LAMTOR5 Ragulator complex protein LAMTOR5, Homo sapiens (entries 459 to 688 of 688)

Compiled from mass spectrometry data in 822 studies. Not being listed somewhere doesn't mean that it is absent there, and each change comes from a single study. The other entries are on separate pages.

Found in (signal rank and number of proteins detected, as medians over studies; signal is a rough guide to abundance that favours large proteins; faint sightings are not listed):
  Calu-3 cells (Homo sapiens with Severe acute respiratory syndrome coronavirus 2): #3600 of 7500 (2 studies, 2500 to 4800)
  Ishikawa cells: #2600 of 3900 (1 study)
  ES-2 cells: #2900 of 4800 (1 study)
  HFFF-TERT fibroblasts (Homo sapiens with Vaccinia virus): #3500 of 6900 (2 studies, 3200 to 3900)
  SK-N-SH cells (Homo sapiens with Severe acute respiratory syndrome coronavirus 2): #2900 of 4600 (1 study)
  LPS141 cells: #3500 of 6600 (1 study)
  TT cells: #3900 of 8100 (1 study)
  hepatic stellate cells: #3400 of 6400 (1 study)
  kidney tubular epithelial cells: #4100 of 9200 (1 study)
  interventricular septum: #3200 of 5400 (1 study)
  liver metastasis: #3600 of 7000 (1 study)
  liver spheroids: #3300 of 5900 (1 study)
  embryonic stem cells: #3700 of 7200 (5 studies, 800 to 5900)
  PNT1A cells: #3100 of 5300 (1 study)
  urothelial cells (Homo sapiens with BK polyomavirus): #3800 of 7500 (1 study)
  A549-hACE2 cells (Homo sapiens with Severe acute respiratory syndrome coronavirus 2): #3600 of 6700 (1 study)
  NBL-S cells: #2700 of 3900 (1 study)
  renal proximal tubular epithelial cells (Homo sapiens with BK polyomavirus): #3800 of 7500 (1 study)
  OVCAR-8 cells: #3500 of 6300 (2 studies, 3100 to 3900)
  intracellular in epithelial cells (Pseudomonas aeruginosa with Homo sapiens): #2900 of 4200 (1 study)
  craniopharyngioma: #3200 of 5300 (1 study)
  MIA PaCa-2 cells: #3500 of 6100 (5 studies, 1200 to 4700)
  SK-MEL-147 cells: #3900 of 8000 (1 study)
  AsPC-1 cells: #3000 of 4600 (2 studies, 1600 to 4400)
  Calu-3 cells: #3800 of 7400 (2 studies, 3100 to 4500)
  GSC456 glioblastoma stem cells: #3700 of 7000 (1 study)
  urothelial cells: #3900 of 7500 (1 study)
  enteroids: #3600 of 6300 (1 study)
  HFFF2 cells: #3700 of 6700 (1 study)
  dermal microvascular endothelial cells: #3600 of 6500 (1 study)
  AML blasts: #3400 of 5800 (2 studies, 2400 to 4400)
  KYSE-270 cells: #4100 of 8300 (1 study)
  TEX cells: #3700 of 6800 (1 study)
  LS174T cells: #3100 of 4700 (2 studies, 2100 to 4200)
  SW620 cells: #3400 of 5700 (2 studies, 2200 to 4700)
  Caco-2 cells (Homo sapiens with Severe acute respiratory syndrome coronavirus 2): #3300 of 5200 (3 studies, 2700 to 4500)
  NT2-D1 cells: #3200 of 4800 (1 study)
  gingival fibroblasts (Homo sapiens with Human alphaherpesvirus 1): #3300 of 5200 (1 study)
  SW1990 cells: #3800 of 7000 (1 study)
  kidney cortex: #3600 of 6200 (1 study)
  medulloblastoma: #4000 of 7700 (2 studies, 3000 to 5000)
  microglia: #3900 of 7200 (1 study)
  kidney tubulointerstitium: #3800 of 6800 (1 study)
  A549 cells (Homo sapiens with Severe acute respiratory syndrome coronavirus 2): #3100 of 4500 (3 studies, 1500 to 4200)
  differentiated neural progenitor cells: #3600 of 5900 (1 study)
  renal proximal tubular epithelial cells: #4000 of 7500 (1 study)
  bone marrow plasma cells: #3600 of 5900 (1 study)
  NCI-H1975 cells: #4200 of 7900 (1 study)
  BLM cells: #4100 of 7700 (1 study)
  KM12 cells: #3900 of 6700 (1 study)
  293T cells (Homo sapiens with Severe acute respiratory syndrome coronavirus 2): #4100 of 7600 (1 study)
  colon: #3300 of 4800 (3 studies, 1700 to 3400)
  Huh7 cells (Homo sapiens with Severe acute respiratory syndrome coronavirus 2): #4100 of 7600 (1 study)
  PEO1 cells: #3800 of 6300 (1 study)
  MOLT-4 cells: #3800 of 6100 (1 study)
  DKFZ-BT40 cells: #3600 of 5600 (1 study)
  MDA-MB-468 cells: #3600 of 5600 (3 studies, 1700 to 5000)
  cultured cancer cells: #4500 of 8300 (1 study)
  Hep3B2.1-7 cells: #4000 of 6600 (1 study)
  fibroblasts (Homo sapiens with human cytomegalovirus): #4100 of 6600 (1 study)
  white matter: #4200 of 6900 (1 study)
  SK-MEL-28 cells: #5300 of 11000 (1 study)
  SW1463 cells: #4700 of 8600 (1 study)
  tumor pericytes: #3800 of 5600 (1 study)
  HFFF2 cells (Homo sapiens with Human betaherpesvirus 5): #4200 of 6800 (1 study)
  pericytes (Homo sapiens with Severe acute respiratory syndrome coronavirus 2): #4100 of 6500 (1 study)
  HT-1080 cells: #4800 of 8500 (2 studies, 4100 to 5400)
  VL-17A cells: #4100 of 6100 (1 study)
  MD55A3 cells: #4600 of 7700 (1 study)
  pancreatic cancer cells: #4200 of 6300 (1 study)
  SNU-423 cells: #4300 of 6600 (1 study)
  KBM-7 cells: #4700 of 7500 (1 study)
  valve interstitial cells: #4800 of 7600 (1 study)
  medulloblastoma tumor: #5100 of 8300 (1 study)
  iPSC-derived astrocytes (Homo sapiens with JC polyomavirus): #5000 of 7600 (1 study)
  PSN1 cells: #5500 of 8900 (1 study)
  embryoid bodies: #5700 of 9000 (1 study)
  LS1034 cells: #5400 of 7900 (1 study)
  T-REx-293 cells: #5800 of 8900 (1 study)
  D283 Med cells: #6100 of 9600 (1 study)
  Merkel cell carcinoma xenograft tumor (Homo sapiens with Mus musculus): #6800 of 11000 (1 study)

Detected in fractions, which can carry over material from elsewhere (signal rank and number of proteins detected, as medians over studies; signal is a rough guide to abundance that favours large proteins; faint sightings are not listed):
  NB-EBC1 cells, plasma membrane: #15 of 5000 (1 study)
  NLF cells, plasma membrane: #22 of 4300 (1 study)
  SH-SY5Y cells, plasma membrane: #27 of 4600 (1 study)
  NGP cells, plasma membrane: #35 of 5500 (1 study)
  SK-N-AS cells, plasma membrane: #36 of 4400 (1 study)
  NBL-S cells, plasma membrane: #43 of 4800 (1 study)
  IMR-5 cells, plasma membrane: #49 of 4500 (1 study)
  SK-N-BE(2)-C cells, plasma membrane: #72 of 4900 (1 study)
  Kelly cells, plasma membrane: #76 of 3400 (1 study)
  neuroblastoma xenograft, plasma membrane: #110 of 4300 (1 study)
  K562 cells, mitochondria insoluble fraction: #110 of 2700 (1 study)
  HEK293T cells, lysosomes: #150 of 2700 (1 study)
  HEK293T cells, mitochondria: #200 of 2800 (1 study)
  liver, mitochondria: #100 of 520 (1 study)
  IMR-90 cells, soluble fraction: #440 of 7100 (1 study)
  HEK293F cells, microsomes: #360 of 3500 (1 study)
  HCT116 cells, membranes: #430 of 3800 (1 study)
  ARPE-19 cells, late endosomes: #340 of 2400 (1 study)
  HAP1 cells, mitochondria: #500 of 2700 (1 study)
  seminal plasma, extracellular vesicles: #450 of 2200 (1 study)
  iPSC-derived astrocytes, extracellular vesicles (Homo sapiens with JC polyomavirus): #630 of 3600 (1 study)
  U2OS cells, nucleus: #430 of 1600 (1 study)
  iPSC-derived astrocytes, extracellular vesicles: #650 of 3600 (1 study)
  ARPE-19 cells, early endosomes: #600 of 2600 (1 study)
  LS1034 cells, culture medium: #980 of 5700 (1 study)
  K562 cells, mitochondria: #750 of 3100 (1 study)
  K562 cells, mitochondria soluble fraction: #620 of 2200 (1 study)
  SW480 cells, culture medium: #980 of 5100 (1 study)
  K562 cells, lysosomes: #900 of 3700 (1 study)
  HEK293 cells, Sarkosyl-soluble fraction: #900 of 3300 (1 study)
  HEK293F cells, cytosol: #850 of 2900 (1 study)
  HEK293 cells, mitochondria: #930 of 3200 (3 studies, 600 to 1400)
  retinal pigment epithelium, mitochondria-enriched fraction: #1100 of 4100 (1 study)
  hippocampus, RIPA buffer extract: #1200 of 4200 (1 study)
  MDA-MB-231 cells, membranes: #1200 of 4300 (1 study)
  hippocampus, lysis buffer extract: #1200 of 4300 (1 study)
  A549 cells, late endosomes (Homo sapiens with Influenza A virus): #1700 of 7200 (1 study)
  MDA-MB-231 cells, nucleus: #1300 of 4600 (1 study)
  retina, lysis buffer extract: #1300 of 4400 (1 study)

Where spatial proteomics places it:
  lysosome: U2OS cells, liver, HEK293 cells, SGBS preadipocytes, iNeurons, A549 cells

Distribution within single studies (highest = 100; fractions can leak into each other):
  haematopoietic and lymphoid cancer cell lines 100, prostate cancer cell lines 62, pancreas cancer cell lines 53, large intestine cancer cell lines 53, down to thyroid cancer cells 17
  hCMEC/D3 cells plasma membrane 100, hCMEC/D3 cells crude membranes 71, HBMEC/ciB cells plasma membrane 38, HBMEC/ciB cells crude membranes 34
  Mono-Mac-6 cells 100, OCI-AML2 cells 100, OCI-AML5 cells 87, NB4 cells 75, down to RS4;11 cells 44
  COG-LL-355h cells 100, COG-LL-394h cells 99, Kasumi-10 cells 88, TALL-104 cells 87, down to NALL-1 cells 51
  COR-L24 cells 100, SU.86.86 cells 62, TT cells 60, KYSE-270 cells 45
  SNU-387 cells 100, HLE cells 33, PH5CH hepatocytes 20, Hep3B cells 3
  K562 cells 100, A431 cells 97, NCI-H2030 cells 80, MCF7 cells 80, down to Jurkat cells 43
  HPAC cells 100, MIA PaCa-2 cells 67, SW1990 cells 65, AsPC-1 cells 45, down to PANC-1 cells 23
  SNU-387 cells 100, PH5CM-LTb1 cells 47, HLE cells 33, PH5CH-LTm cells 22, down to Hep3B cells 3
  JHOC-5 cells 100, OVSAHO cells 95, NIH:OVCAR-3 cells 74, KURAMOCHI cells 63, down to SK-OV-3 cells 45

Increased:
  6 Gy irradiation (48 h) vs untreated, in PBRM1 knockout cells [human 1BR3-hTERT immortalized fibroblasts]: 1.4x (n=2)
  BRAF-inhibitor-resistant A375R vs parental A375, both DMSO-treated [BRAF-inhibitor-resistant human A375R melanoma cells selected with PLX4032 vs human A375 melanoma cells]: 3.1x (n=4)
  3D culture vs 2D adherent culture, control shGFP cells [human A673 Ewing sarcoma cells]: 1.3x (n=3)
  1% O2 vs 20% O2 for 7 days [primary human coronary artery endothelial cells cultured for 7 days]: 1.9x (n=5)
  embryoid body differentiation vs undifferentiated stem cells [embryoid bodies differentiated from human HS980 embryonic stem cells vs human HS980 embryonic stem cells]: 1.4x (n=3)
  orthochromatic stage vs polychromatophilic stage [FACS-sorted erythroid cells from in vitro differentiation of human CD34+ hematopoietic stem and progenitor cells]: 1.6x (n=4)
  TSPAN3 overexpression vs CD63 overexpression [extracellular vesicles from human HEK-293T cells]: 2.7x (n=3)
  NDUFS2 knockout vs wild type [human HEK293T cells]: 1.8x (n=3)
  sodium butyrate (0.5 mM, 5 days) vs undifferentiated [human HL-60 clone 15 cells]: 1.5x (n=4)
  Torin2 (24 h) vs DMSO [human HMC3 microglial cells]: 1.7x (n=3)
  PHD2 and GSTP1 double knockout vs control [human HT29 colorectal cancer cells]: 1.6x (n=3)
  replicative senescent vs proliferative [NP-40-insoluble fraction of human IMR90 lung fibroblasts]: 3.1x (n=4)
  Inflachromene (5 days) vs untreated [proliferative early-passage human IMR90 lung fibroblasts]: 2.3x (n=3)
  induced hepatocytes vs iPSCs, both control [induced hepatocytes differentiated from human iPSCs in culture vs human induced pluripotent stem cells]: 1.8x (n=5)
  day 1 vs day 0 of neuronal differentiation [H9 human embryonic stem cells differentiating into induced neurons by NGN2 induction]: 2.4x (n=2)
  day 2 vs day 0 of neuronal differentiation [H9 human embryonic stem cells differentiating into induced neurons by NGN2 induction]: 1.7x (n=2)
  day 4 vs day 0 of neuronal differentiation [H9 human embryonic stem cells differentiating into induced neurons by NGN2 induction]: 2.1x (n=2)
  day 6 vs day 0 of neuronal differentiation [H9 human embryonic stem cells differentiating into induced neurons by NGN2 induction]: 2.1x (n=2); this study has 4 more such comparisons
  day 5 vs day 3 of doxycycline-induced NGN3 differentiation [human NGN3-inducible iPSC-derived neurons (NGN3m line) differentiated in culture]: 1.6x (n=3)
  day 7 of differentiation vs day 0 iPSCs [human Ff-I01 iPSCs differentiated into hepatocyte-like cells in 2D culture]: 1.7x (n=3)
  day 9 of differentiation vs day 0 iPSCs [human Ff-I01 iPSCs differentiated into hepatocyte-like cells in 2D culture]: 1.6x (n=3)
  day 11 of differentiation vs day 0 iPSCs [human Ff-I01 iPSCs differentiated into hepatocyte-like cells in 2D culture]: 1.8x (n=3)
  day 13 of differentiation vs day 0 iPSCs [human Ff-I01 iPSCs differentiated into hepatocyte-like cells in 2D culture]: 2.3x (n=3); this study has 2 more such comparisons
  MYLIP knockdown vs non-targeting control [lysosomes isolated by Lyso-IP from human K562 CRISPRi cells (total lysosomal extract)]: 1.6x (n=3)
  hepatocellular carcinoma tumor vs adjacent non-tumorous liver [immune cell-depleted cell pellets (tumor, hepatocyte and stromal cells) from liver tissue of patients with hepatocellular carcinoma]: 2.1x (n=29)
  palbociclib (7 days) vs DMSO, in serum-containing medium [human MDA-MB-231 breast cancer cells]: 1.4x (n=2)
  palbociclib (7 days) vs DMSO, serum-free medium for the last 24 h [human MDA-MB-231 breast cancer cells]: 1.5x (n=3)
  formalin-fixed paraffin-embedded vs fresh frozen preservation [WHO grade I meningioma tumour tissue from patients]: 1.8x (n=8)
  sotorasib (3 days) vs DMSO [human pancreatic ductal adenocarcinoma cells]: 1.6x (n=3)
  differentiation for 10 days vs undifferentiated, wild type [human SH-SY5Y neuroblastoma cells]: 1.6x (n=3)
  PMA-differentiated M0 macrophages vs undifferentiated THP-1 monocytes [PMA-differentiated human THP-1 macrophages vs human THP-1 cells]: 2.2x (n=3)
  aging vs control [human WI-38 fibroblast cells]: 2.4x

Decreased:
  CR-1-31-B (10 nM, 36 h) vs DMSO [BRAF-inhibitor-resistant human A375R melanoma cells selected with PLX4032]: 1.6x (n=4)
  3D culture vs 2D culture [human C3A hepatocellular carcinoma cells]: 1.5x (n=3)
  alpha variant SARS-CoV-2 (7 days) vs not infected [human Calu-3 lung adenocarcinoma cells]: 1.4x (n=3)
  rosiglitazone vs solvent control [adipocytes differentiated in culture from stromal vascular fraction cells of human subcutaneous adipose tissue]: 2.8x (n=7)
  MRPS27 knockout vs wild type [human HEK293 cells]: 1.6x (n=4)
  NDUFB10 knockout vs wild type [human HEK293T cells]: 1.8x (n=3)
  ATP5PD knockout vs wild type [human HEK293T cells]: 1.9x (n=3)
  MG132 vs DMSO in cysteine-free medium [human HEK293T cells]: 1.7x (n=4)
  LYSET knockout vs wild type [lysosomes purified from human HEK293T cells]: 2.4x (n=3)
  MARCHF6 knockout vs non-targeting control [human HEK293T cells]: 1.4x (n=3)
  HNF4A DNA-binding domain deletion vs wild type, at day 16 [immature hepatocytes (day 16 of differentiation) derived from human embryonic stem cells]: 2.1x (n=4)
  simvastatin (25 µM, 48 h) vs vehicle control [human HepG2 cells]: 4.3x (n=3, technical repeats)
  Ngn2-induced neurons (18 days) vs hiPSCs [human hiPSC-derived Ngn2-induced neurons vs human hiPSCs]: 2.7x (n=2)
  FAM134A/C double knockout vs wild type [day-12 induced neurons derived from human H9 embryonic stem cells]: 1.4x (n=3)
  FAM134A/B/C triple knockout vs wild type [day-12 induced neurons derived from human H9 embryonic stem cells]: 1.7x (n=3)
  FAM134A/B/C and TEX264 quadruple knockout vs wild type [day-12 induced neurons derived from human H9 embryonic stem cells]: 1.7x (n=3)
  FAM134A/B/C, TEX264 and CCPG1 quintuple knockout vs wild type [day-12 induced neurons derived from human H9 embryonic stem cells]: 1.8x (n=3)
  iPSC 201B7 vs parental dermal fibroblasts [human induced pluripotent stem cells 201B7 vs human dermal fibroblasts HDF1388 in culture]: 13x (n=3)
  day 10 of neuronal differentiation vs undifferentiated iPSCs [human KOLF2.1J iPSCs differentiated into neurons in culture]: 4.5x (n=5)
  day 21 of neuronal differentiation vs undifferentiated iPSCs [human KOLF2.1J iPSCs differentiated into neurons in culture]: 4x (n=5)
  day 1 vs day 0 of doxycycline-induced NGN3 differentiation [human NGN3-inducible iPSC-derived neurons (NGN3m line) differentiated in culture]: 1.8x (n=3)
  day 3 vs day 0 of doxycycline-induced NGN3 differentiation [human NGN3-inducible iPSC-derived neurons (NGN3m line) differentiated in culture]: 2.1x (n=3)
  ATP6V1E1 knockdown vs non-targeting control [lysosomes isolated by Lyso-IP from human K562 CRISPRi cells (total lysosomal extract)]: 1.7x (n=3)
  lymphocyte-rich hepatocellular carcinoma vs adjacent normal tissue [formalin-fixed paraffin-embedded liver tissue from patients with hepatocellular carcinoma]: 1.7x (n=13)
  3T3-L1A-derived extracellular vesicles (2 µg/ml, 48 h) vs untreated [human MCF-7 breast cancer cells]: 2.2x (n=9)
  Melbourne Medium vs conventional DMEM, both in 2D culture [human MDA-MB-231 breast cancer cells]: 1.6x (n=4)
  IFN-γ (24 h) vs no IFN-γ, both with PTP4A1 siRNA [human NCI-H1944 lung adenocarcinoma cells]: 1.4x (n=3)
  12 h after enzymatic dissociation vs undissociated monolayer [human induced pluripotent stem cell-derived retinal pigment epithelium monolayers]: 1.3x (n=3)
  48 h after enzymatic dissociation vs undissociated monolayer [human induced pluripotent stem cell-derived retinal pigment epithelium monolayers]: 1.4x (n=3)
  6 months after non-surgical periodontal treatment vs before treatment [saliva of adults with stage III grade C periodontitis]: 1.6x (n=10)
  West Nile virus infection vs mock [human SK-N-SH neuroblastoma cells]: 2x (n=3)
  CPSF6 knockdown vs non-silencing control, both at 37 °C [human U-2 OS osteosarcoma cells]: 1.7x (n=4)
  CPSF6 knockdown vs non-silencing control, both at 39 °C [human U-2 OS osteosarcoma cells]: 1.9x (n=4)

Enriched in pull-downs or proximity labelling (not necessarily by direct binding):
  TMEM192-HA Lyso-IP of wild type cells vs cells without HA tag [anti-HA Lyso-IP from human ARPE19 cells]: 8.1x (n=4)
  CD47 pull-down vs control vector [anti-HA pull-downs from human glioblastoma cells]: quantified only in CD47 full length (n=3)
  HA lysosome IP vs FLAG control IP, both mepazine-treated [lysosome immunoprecipitates (LysoIP, HA-tagged) from patient-derived glioblastoma stem-like cells vs FLAG-tag control immunoprecipitates from patient-derived glioblastoma stem-like cells]: quantified only in HA mepazine (n=4)
  miniTurbo-NEDD4-1 proximity labeling vs miniTurbo alone [streptavidin pull-downs of biotinylated proteins from human T-REx Flp-In HEK293 cells expressing Flag-miniTurbo]: quantified only in NEDD4-1 bait (n=2)
  EGFP-MAST1 truncation mast27 pull-down vs EGFP alone [GFP-Trap pull-downs from human HEK293 cells overexpressing EGFP-tagged constructs]: quantified only in MAST1 trunc 27 (n=3)
  EGFP-MAST1 truncation mast116 pull-down vs EGFP alone [GFP-Trap pull-downs from human HEK293 cells overexpressing EGFP-tagged constructs]: quantified only in MAST1 trunc 116 (n=3)
  EGFP-MAST1 truncation mast168 pull-down vs EGFP alone [GFP-Trap pull-downs from human HEK293 cells overexpressing EGFP-tagged constructs]: quantified only in MAST1 trunc 168 (n=3)
  TurboID-TMEM192 vs cytosolic TurboID-NES, both after starvation and replenishment [streptavidin pull-downs of biotinylated proteins from human Flp-In T-REx 293 cells expressing TurboID fusions]: 33x (n=3)
  TMEM192-3xHA vs TMEM192-2xFLAG IP, in parental cells [lysosome immunoprecipitations from human 293T cells expressing tagged TMEM192]: quantified only in PAR HA LysoIP (n=4)
  TMEM192-3xHA vs TMEM192-2xFLAG IP, in TECPR2 mutant cells [lysosome immunoprecipitations from human 293T cells expressing tagged TMEM192]: quantified only in MUT HA LysoIP (n=4)
  lysosomal APEX2 (LAMP1) vs cytosolic APEX2 (NES) [streptavidin pull-downs of APEX2-biotinylated proteins from human HEK293T cells]: 52x (n=3)
  late endosome/lysosome APEX2 (LAMTOR1) vs cytosolic APEX2 (NES) [streptavidin pull-downs of APEX2-biotinylated proteins from human HEK293T cells]: 29x (n=3)
  HA-FBXO31(ΔF-box, D334N) pull-down vs no-bait control, untreated cells [anti-HA pull-downs from FBXO31-knockout human HEK293T cells expressing HA-FBXO31(ΔF-box, D334N) vs FBXO31-knockout human HEK293T cells without HA-tagged bait, anti-HA pull-downs]: 91x (n=3)
  HA-PEAK3 pull-down vs empty vector pull-down, no EGF [anti-HA pull-downs from human MCF-10A cells]: quantified only in PEAK3 no EGF (n=3)
  galectin-9 IP vs isotype IgG IP [anti-galectin-9 immunoprecipitates from human monocyte-derived dendritic cells vs anti-IgG isotype control immunoprecipitates from human monocyte-derived dendritic cells]: quantified only in Gal9 IP (n=3)
  3D spheres enriched for cancer stem cells vs adherent 2D culture [primary high-grade serous ovarian cancer cells derived from patient ascites and cultured ex vivo]: 2.2x (n=10)
  LAMTOR1-GFP pull-down vs GFP alone, in USP32 wild-type cells [GFP-Trap pull-downs from transfected human RPE-1 cells]: 54x (n=3)

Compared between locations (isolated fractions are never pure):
  late vs early endosomes, infected without amphotericin B [Homo sapiens A549 cells]: 4.7x higher (n=3)
  primary adipocytes vs stromal vascular fraction [Homo sapiens]: 1.6x higher (n=7)
  membrane/organelle fraction vs cytosol, resting cells [Homo sapiens CD4+ T cells]: 2.4x higher (n=3)
  nucleus vs cytoplasm in mock-infected cells [Homo sapiens cultured cells]: 1.8x higher (n=4)
  foreskin fibroblasts vs HS980 embryonic stem cells [Homo sapiens]: 1.4x higher (n=3)
  nuclear vs cytoplasmic fraction, mock-infected [Homo sapiens foreskin fibroblasts]: 5.1x higher (n=3)
  HBMEC/ciB vs hCMEC/D3 plasma membrane [Homo sapiens plasma membrane]: 2.6x lower (n=3)
  Huh-7 Lunet hepatoma cells vs HEK293 cells [Homo sapiens]: 2.2x lower (n=4)
  100,000 g pellet vs 10,000 g pellet [extracellular vesicles from conditioned medium of human Jurkat cells]: 1.8x higher (n=3)
  low-density vs normal-density neutrophils, both from G-CSF-treated donors [Homo sapiens]: 3.3x lower (n=6)
  low-density vs normal-density neutrophils, both after surgery [Homo sapiens]: 6x lower (n=4)
  SCC-25 cells vs HSC-6 cells [Homo sapiens]: 2.3x higher (n=3)
  skull vs pelvis [Homo sapiens]: 1.6x lower (n=15)
  skull vs vertebra [Homo sapiens]: 1.6x lower (n=15)
  whole adipose tissue vs stromal vascular fraction [Homo sapiens]: 1.5x higher (n=7)

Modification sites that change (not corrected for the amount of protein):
  K88 ubiquitination (GlyGly-Lys) (O43504): SARS-CoV-2 infection (24 h) vs mock [human A549-ACE2 cells]: 1.7x lower (n=4)
  S26 phosphorylation (O43504): 10% serum (10 min) vs untreated [human cardiac myocytes (HCM) in culture]: 13x lower (n=4)